**RING1A (Putative E3 ubiquitin-protein ligase RING1a), Arabidopsis thaliana [Q9FKW0]**

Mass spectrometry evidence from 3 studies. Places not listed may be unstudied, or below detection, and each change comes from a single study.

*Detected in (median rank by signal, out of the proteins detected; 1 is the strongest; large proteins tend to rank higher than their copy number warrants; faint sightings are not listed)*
* seed | no. 3400 of 7800 (1 study)

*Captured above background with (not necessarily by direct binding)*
* histone H2B-TurboID pull-down vs nuclear TurboID-YFP control, in biotin-labelled streptavidin pull-downs from transgenic Arabidopsis thaliana seedlings expressing nuclear TurboID-YFP: 3.6× (n=3)

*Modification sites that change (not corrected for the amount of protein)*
* S7 and/or S10 phosphorylation (Q9FKW0): phosphate vs phosphate-starved, in Arabidopsis thaliana suspension cell cultures: 7× higher (n=4)